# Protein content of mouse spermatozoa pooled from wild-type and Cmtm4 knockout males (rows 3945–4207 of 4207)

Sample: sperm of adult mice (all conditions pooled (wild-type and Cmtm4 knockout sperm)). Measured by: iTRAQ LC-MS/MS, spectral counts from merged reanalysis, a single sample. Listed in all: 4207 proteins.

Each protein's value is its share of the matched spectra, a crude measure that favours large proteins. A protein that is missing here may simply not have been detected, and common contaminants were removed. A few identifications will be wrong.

| Rank | Gene name | Abundance (ppm) |
| --- | --- | --- |
| 3945 | Ampd1 | 15 |
| 3946 | Lrrc43 | 15 |
| 3947 | Sfi1 | 15 |
| 3948 | Elapor2 | 15 |
| 3949 | Pate2 | 15 |
| 3950 | Fam8a1 | 15 |
| 3951 | Acsm3 | 15 |
| 3952 | Usp19 | 15 |
| 3953 | Pdap1 | 15 |
| 3954 | Slc16a10 | 15 |
| 3955 | Hectd3 | 15 |
| 3956 | Naalad2 | 15 |
| 3957 | Dhrs11 | 15 |
| 3958 | Nt5c3a | 15 |
| 3959 | Thyn1 | 15 |
| 3960 | Rab32 | 15 |
| 3961 | Edem2 | 15 |
| 3962 | Ift74 | 15 |
| 3963 | Prkaa2 | 15 |
| 3964 | Pbrm1 | 15 |
| 3965 | Galnt14 | 15 |
| 3966 | Kank2 | 15 |
| 3967 | Hat1 | 15 |
| 3968 | Gm4922 | 15 |
| 3969 | Exog | 15 |
| 3970 | Csgalnact2 | 15 |
| 3971 | Pigm | 15 |
| 3972 | Guf1 | 15 |
| 3973 | Heatr5b | 15 |
| 3974 | Sdhaf2 | 15 |
| 3975 | Muc15 | 15 |
| 3976 | Inpp5f | 15 |
| 3977 | Ccdc87 | 15 |
| 3978 | Scyl2 | 15 |
| 3979 | Mrps35 | 15 |
| 3980 | Tacstd2 | 15 |
| 3981 | L3hypdh | 15 |
| 3982 | Bola2 | 15 |
| 3983 | Fmod | 15 |
| 3984 | Nudcd1 | 15 |
| 3985 | Ppip5k2 | 15 |
| 3986 | Fcsk | 15 |
| 3987 | Letm2 | 15 |
| 3988 | Atxn2l | 15 |
| 3989 | Olfr1016 | 15 |
| 3990 | Mtmr12 | 15 |
| 3991 | Polr2e | 15 |
| 3992 | Cpm | 15 |
| 3993 | Sra1 | 15 |
| 3994 | Epn1 | 15 |
| 3995 | Crybg3 | 15 |
| 3996 | Reps2 | 15 |
| 3997 | Arl5a | 15 |
| 3998 | Adam29 | 15 |
| 3999 | Enoph1 | 15 |
| 4000 | Wdr24 | 15 |
| 4001 | Arel1 | 15 |
| 4002 | Fermt2 | 15 |
| 4003 | Tmem230 | 15 |
| 4004 | Osbpl1a | 15 |
| 4005 | Ipo9 | 15 |
| 4006 | Slco1a5 | 15 |
| 4007 | Tmco1 | 15 |
| 4008 | Far1 | 15 |
| 4009 | Ghdc | 15 |
| 4010 | Apobec3 | 15 |
| 4011 | Naa50 | 15 |
| 4012 | Lsr | 15 |
| 4013 | Dohh | 15 |
| 4014 | Rnps1 | 15 |
| 4015 | Mrpl9 | 15 |
| 4016 | Mrpl15 | 15 |
| 4017 | Dut | 15 |
| 4018 | Btf3l4 | 15 |
| 4019 | Nudt8 | 15 |
| 4020 | Sft2d3 | 15 |
| 4021 | Vps11 | 15 |
| 4022 | Bzw2 | 15 |
| 4023 | Hnmt | 15 |
| 4024 | Tm2d2 | 15 |
| 4025 | Cdc73 | 15 |
| 4026 | Paxx | 15 |
| 4027 | Kiaa0319l | 15 |
| 4028 | Gpat4 | 15 |
| 4029 | Uqcc3 | 15 |
| 4030 | Tspan14 | 15 |
| 4031 | Bloc1s5 | 15 |
| 4032 | Abhd6 | 15 |
| 4033 | Bloc1s4 | 15 |
| 4034 | Thoc1 | 15 |
| 4035 | Stab1 | 15 |
| 4036 | Apobr | 15 |
| 4037 | Pex19 | 15 |
| 4038 | Zdhhc5 | 15 |
| 4039 | Ankrd49 | 15 |
| 4040 | Vma22 | 15 |
| 4041 | Rabggtb | 15 |
| 4042 | Dhx36 | 15 |
| 4043 | Pxmp2 | 15 |
| 4044 | Syn2 | 15 |
| 4045 | Slc25a23 | 15 |
| 4046 | Fndc3b | 15 |
| 4047 | Dhx57 | 15 |
| 4048 | Jpt2 | 15 |
| 4049 | Kdm1a | 15 |
| 4050 | Dnaaf9 | 15 |
| 4051 | Ddx42 | 15 |
| 4052 | Gatd1 | 15 |
| 4053 | Pex26 | 15 |
| 4054 | Cdc23 | 15 |
| 4055 | Mblac2 | 15 |
| 4056 | Hps6 | 15 |
| 4057 | Slc25a24 | 15 |
| 4058 | Daam1 | 15 |
| 4059 | Mpp7 | 15 |
| 4060 | Osbpl6 | 15 |
| 4061 | Anapc2 | 15 |
| 4062 | Wls | 15 |
| 4063 | Crk | 15 |
| 4064 | Sf3b6 | 15 |
| 4065 | Q61912 | 15 |
| 4066 | Mprip | 15 |
| 4067 | Stx2 | 15 |
| 4068 | Mark2 | 15 |
| 4069 | Ptprg | 15 |
| 4070 | Cnnm3 | 15 |
| 4071 | Tpte | 15 |
| 4072 | Ppp1r21 | 15 |
| 4073 | Lmf1 | 15 |
| 4074 | Spg11 | 15 |
| 4075 | Zswim8 | 15 |
| 4076 | Usp30 | 15 |
| 4077 | Esrp1 | 15 |
| 4078 | Tmem247 | 15 |
| 4079 | Maea | 15 |
| 4080 | Ppm1g | 15 |
| 4081 | Pik3c2a | 15 |
| 4082 | Soat1 | 15 |
| 4083 | Nhlrc2 | 15 |
| 4084 | Strip1 | 15 |
| 4085 | Lnpep | 15 |
| 4086 | Lmbrd2 | 15 |
| 4087 | Mrps15 | 15 |
| 4088 | Dcaf6 | 15 |
| 4089 | Baiap2l1 | 15 |
| 4090 | Prpf4 | 15 |
| 4091 | Tmem160 | 15 |
| 4092 | Armc1 | 15 |
| 4093 | Atad1 | 15 |
| 4094 | Mrpl19 | 15 |
| 4095 | Pip4p2 | 15 |
| 4096 | Bbs5 | 15 |
| 4097 | Rex1bd | 15 |
| 4098 | Pkp2 | 15 |
| 4099 | Mcts2 | 15 |
| 4100 | Pigx | 15 |
| 4101 | Ddah2 | 15 |
| 4102 | Pex16 | 15 |
| 4103 | Ascc2 | 15 |
| 4104 | Ern1 | 15 |
| 4105 | Flii | 15 |
| 4106 | Ercc4 | 15 |
| 4107 | Gemin4 | 15 |
| 4108 | Utp15 | 15 |
| 4109 | Yod1 | 15 |
| 4110 | Pi4k2b | 15 |
| 4111 | Pars2 | 15 |
| 4112 | Fkrp | 15 |
| 4113 | Tcerg1 | 15 |
| 4114 | Vps50 | 15 |
| 4115 | Mtmr3 | 15 |
| 4116 | Padi4 | 15 |
| 4117 | Sirt5 | 15 |
| 4118 | Slc25a42 | 15 |
| 4119 | Vps18 | 15 |
| 4120 | Nup85 | 15 |
| 4121 | Tbc1d22a | 15 |
| 4122 | Eml3 | 15 |
| 4123 | Gca | 15 |
| 4124 | Ap1s1 | 15 |
| 4125 | Usp10 | 15 |
| 4126 | Fah | 15 |
| 4127 | Exoc6b | 15 |
| 4128 | Ptpn3 | 15 |
| 4129 | Pusl1 | 15 |
| 4130 | Gm5134 | 15 |
| 4131 | A930007A09Rik | 15 |
| 4132 | Prss47 | 15 |
| 4133 | Cetn2 | 15 |
| 4134 | Cdnf | 15 |
| 4135 | Man2a2 | 15 |
| 4136 | Lcn10 | 15 |
| 4137 | Ugt2a2 | 15 |
| 4138 | Cdcp1 | 15 |
| 4139 | Mcu | 15 |
| 4140 | Hdgf | 15 |
| 4141 | Nfkb1 | 15 |
| 4142 | Nck2 | 15 |
| 4143 | Serpinb6b | 15 |
| 4144 | Fryl | 15 |
| 4145 | Stpg3 | 15 |
| 4146 | Izumo3 | 15 |
| 4147 | Epx | 15 |
| 4148 | Pi4ka | 15 |
| 4149 | Pax2 | 15 |
| 4150 | Cdk11b | 15 |
| 4151 | Pet100 | 15 |
| 4152 | Ly6c1 | 15 |
| 4153 | Tmco2 | 15 |
| 4154 | Fth1 | 15 |
| 4155 | Polr2a | 15 |
| 4156 | Rrm1 | 15 |
| 4157 | Cfb | 15 |
| 4158 | Tcn2 | 15 |
| 4159 | Dhcr7 | 15 |
| 4160 | Epb41l2 | 15 |
| 4161 | Api5 | 15 |
| 4162 | Ift81 | 15 |
| 4163 | Hdgfl1 | 15 |
| 4164 | Heatr1 | 15 |
| 4165 | Spata31 | 15 |
| 4166 | Epb41l3 | 15 |
| 4167 | Csnk1d | 15 |
| 4168 | Atp11b | 15 |
| 4169 | Rab4a | 15 |
| 4170 | Macf1 | 15 |
| 4171 | BC034090 | 15 |
| 4172 | Dcst2 | 15 |
| 4173 | Tnxb | 15 |
| 4174 | Ppihl | 15 |
| 4175 | Tesl1 | 15 |
| 4176 | 1700029H14Rik | 15 |
| 4177 | Parp4 | 15 |
| 4178 | Eef2k | 15 |
| 4179 | Cyp2j6 | 15 |
| 4180 | Dsg2 | 15 |
| 4181 | Ubr1 | 15 |
| 4182 | Hdac3 | 15 |
| 4183 | Lamb1 | 15 |
| 4184 | Psmb8 | 15 |
| 4185 | Ptpn12 | 15 |
| 4186 | Pcnt | 15 |
| 4187 | Klc4 | 15 |
| 4188 | Gmpr2 | 15 |
| 4189 | Myef2 | 15 |
| 4190 | Flnc | 15 |
| 4191 | Kras | 15 |
| 4192 | Gnao1 | 15 |
| 4193 | Ahcyl2 | 15 |
| 4194 | H2-Q10 | 15 |
| 4195 | Tram1 | 15 |
| 4196 | Ddx39a | 15 |
| 4197 | A0A0A0UCD5 | 15 |
| 4198 | Nbeal1 | 15 |
| 4199 | Vps13c | 15 |
| 4200 | Strn | 15 |
| 4201 | Ppp2r5e | 15 |
| 4202 | Eif2b4 | 15 |
| 4203 | Akap9 | 15 |
| 4204 | Phkb | 15 |
| 4205 | Tmem30b | 15 |
| 4206 | Triml1 | 15 |
| 4207 | Sart1 | 15 |